thiI (tRNA sulfurtransferase) in Proteus mirabilis [B4EU34]

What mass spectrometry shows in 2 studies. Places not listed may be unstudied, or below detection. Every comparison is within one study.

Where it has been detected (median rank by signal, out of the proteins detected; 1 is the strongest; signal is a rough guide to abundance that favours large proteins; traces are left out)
biofilm (Proteus mirabilis with Escherichia coli) | rank 340 of 5300 (1 study)
biofilm (Proteus mirabilis with Escherichia coli with Enterococcus faecalis) | rank 360 of 5700 (1 study)
biofilm (Proteus mirabilis with Enterococcus faecalis) | rank 380 of 5000 (1 study)
cultured cells | rank 630 of 1700 (1 study)